DUF112 domain-containing protein (PA14_54570) in Pseudomonas aeruginosa

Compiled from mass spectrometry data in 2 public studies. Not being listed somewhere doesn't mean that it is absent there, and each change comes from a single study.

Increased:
  6 h vs 1 h of growth — Pseudomonas aeruginosa PA14 liquid cultures — 2.9× (n=4)
  10 h vs 1 h of growth — Pseudomonas aeruginosa PA14 liquid cultures — 2.5× (n=4)

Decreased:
  nutrient-replete growth vs 48 h nitrogen starvation — Pseudomonas aeruginosa UCBPP-PA14 cells in MOPS minimal medium — 4.4× (n=4)